# Rattus norvegicus Zc3hav1, Zinc finger CCCH-type antiviral protein 1

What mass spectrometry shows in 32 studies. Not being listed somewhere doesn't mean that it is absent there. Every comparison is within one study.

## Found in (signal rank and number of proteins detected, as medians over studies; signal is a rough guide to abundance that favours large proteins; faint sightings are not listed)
INS-1 cells | rank 1100 of 5000 (1 study)
blood | rank 580 of 1400 (1 study)
INS-1 832/13 cells | rank 1200 of 3200 (1 study)
C6 cells | rank 870 of 1300 (1 study)
cardiomyocytes | rank 1900 of 5500 (1 study)
INS-1E cells | rank 2700 of 10000 (1 study)
NR8383 cells | rank 2100 of 6000 (1 study)
thymus | rank 1700 of 3800 (1 study)
cultured neuronal cells | rank 2300 of 6300 (1 study)
Sertoli cells | rank 2000 of 4400 (1 study)
R28 cells | rank 2300 of 4200 (1 study)
prostate | rank 2300 of 3900 (1 study)
neurointermediate lobe of pituitary | rank 3200 of 7400 (2 studies, 2400 to 4100)
RCS cells | rank 2300 of 3400 (1 study)
liver | rank 2700 of 4300 (4 studies, 1800 to 3800)
heart primordium | rank 3500 of 7200 (1 study)
submandibular gland | rank 2800 of 4700 (1 study)
lung | rank 3800 of 7600 (2 studies, 3000 to 4700)
bone marrow mesenchymal stromal cells | rank 4100 of 7300 (1 study)
glomerulus | rank 3800 of 6200 (1 study)
right atrium | rank 3700 of 5700 (1 study)
left atrium | rank 3800 of 5600 (1 study)
primitive heart tube | rank 4300 of 7100 (1 study)
heart | rank 4400 of 6500 (2 studies, 4200 to 4700)
spinal cord | rank 4700 of 7100 (1 study)

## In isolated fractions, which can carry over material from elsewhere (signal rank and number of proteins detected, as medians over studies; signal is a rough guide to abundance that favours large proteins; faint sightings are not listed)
INS-1E cells, nucleus | rank 1600 of 9300 (1 study)
INS-1E cells, membranes | rank 1700 of 9300 (1 study)
L6 myoblasts, membranes | rank 1800 of 6200 (1 study)

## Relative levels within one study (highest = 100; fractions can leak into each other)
fractions of INS-1E cells: nucleus 100, membranes 69, whole 37, cytoplasm 13

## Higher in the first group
neonatal rat ventricular myocytes in culture | Tbx18 transduction vs GFP transduction | 1.8x (n=5)

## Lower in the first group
rat INS-1E insulinoma cells | thapsigargin 200 nM (4 h) vs untreated | 1.9x (n=2)
rat INS-1E insulinoma cells | thapsigargin 200 nM (16 h) vs untreated | 1.7x (n=2)
rat INS-1E insulinoma cells | thapsigargin 200 nM (24 h) vs untreated | 1.3x (n=2)
membrane-enriched fraction of rat L6 myoblast cell line differentiated into myotubes | 7-day myotubes vs undifferentiated myoblasts | 1.4x (n=3)

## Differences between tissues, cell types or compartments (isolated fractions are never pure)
Rattus norvegicus INS-1E cells | cytoplasm vs total lysate | 3.6x lower (n=3)
Rattus norvegicus INS-1E cells | nucleus vs total lysate | 2.5x higher (n=3)

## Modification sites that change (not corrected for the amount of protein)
S544 phosphorylation (Q8K3Y6): differentiated rat L6 myotubes | hyperosmotic stress vs untreated | 2.4x higher (n=3)